Chlamydomonas reinhardtii CHLRE_03g171950v5 phosphoenolpyruvate carboxylase

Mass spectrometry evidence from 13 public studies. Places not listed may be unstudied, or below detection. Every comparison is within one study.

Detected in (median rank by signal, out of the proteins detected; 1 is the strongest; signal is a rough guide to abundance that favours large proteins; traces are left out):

  cultured cells | no. 900 of 2400 (12 studies, middle half 770 to 1200)

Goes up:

  very low CO2 (24 h) vs high CO2, in wild type [Chlamydomonas reinhardtii CC-4349 cells grown photoautotrophically]: 2.1-fold (n=6)

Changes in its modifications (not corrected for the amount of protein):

  S580 phosphorylation (CHLRE_03g171950v5): PetD ΔN vs wild type [Chlamydomonas reinhardtii cells]: 1.7-fold lower (n=4)